Tripartite motif-containing 30D (Trim30d) in Mus musculus

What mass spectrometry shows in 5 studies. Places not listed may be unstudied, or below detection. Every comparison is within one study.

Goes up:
• LPS (10 ng/ml, 24 h) vs untreated — bone marrow-derived macrophages differentiated in vitro with M-CSF from C57BL/6J mice — 2.7x (n=4)
• CGI-58 ASO vs control ASO, both on CDAHFD — liver of mice fed a choline-deficient, L-amino acid-defined, high-fat diet — 2.4x (n=6)
• LPS (100 ng/ml, 24 h) vs untrained — macrophages differentiated in culture from mouse Hoxb8 progenitors with M-CSF — quantified only in LPS (n=4)
• poly(I:C) (10 µg/ml, 24 h) vs untrained — macrophages differentiated in culture from mouse Hoxb8 progenitors with M-CSF — quantified only in poly(I:C) (n=4)

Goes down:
• TLR9 ligand added vs none, in wild-type B cells stimulated with anti-IgM and anti-CD40 — splenic CD23+ B cells from mice, purified and stimulated in vitro — 1.7x (n=4)
• TLR9 ligand added vs none, in Rock1 knockout B cells stimulated with anti-IgM and anti-CD40 — splenic CD23+ B cells from mice, purified and stimulated in vitro — 1.4x (n=4)
• LPS plus dexamethasone vs LPS alone (24 h) — bone marrow-derived macrophages differentiated in vitro with M-CSF from C57BL/6J mice — 1.6x (n=4)
• CCDC134 knockout vs control sgRen — Hoxb8-immortalized myeloid progenitors from C57BL/6 mice differentiated into macrophages in culture — 1.9x (n=4)